**UKL2 – Uridine/cytidine kinase UKL1, chloroplastic, Arabidopsis thaliana**

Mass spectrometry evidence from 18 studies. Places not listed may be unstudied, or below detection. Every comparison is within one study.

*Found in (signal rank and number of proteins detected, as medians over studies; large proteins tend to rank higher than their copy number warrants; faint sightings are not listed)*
• mature pollen	#270 of 3700 (1 study)
• root	#700 of 6600 (5 studies, 460 to 2000)
• cell suspension culture	#1800 of 4800 (1 study)
• seedling	#2200 of 5400 (6 studies, 1800 to 4200)
• leaf	#2100 of 4300 (1 study)
• seed	#3700 of 7800 (1 study)

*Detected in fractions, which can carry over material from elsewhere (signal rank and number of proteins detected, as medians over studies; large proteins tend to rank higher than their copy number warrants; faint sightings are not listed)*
• cell suspension culture, soluble fraction	#1600 of 6000 (1 study)

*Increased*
• nitrogen starvation vs control with nitrogen, in atg5 knockout, in Arabidopsis thaliana plants: 1.8-fold (n=4)
• carbon starvation vs control with carbon, in atg8 nine-gene mutant, in Arabidopsis thaliana plants: 1.6-fold (n=4)

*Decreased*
• Cvi-0 vs Col-0, imbibed seeds, polysomal fraction, in seeds of Arabidopsis thaliana accession Cvi-0 vs seeds of Arabidopsis thaliana accession Col-0: 2.4-fold (n=3)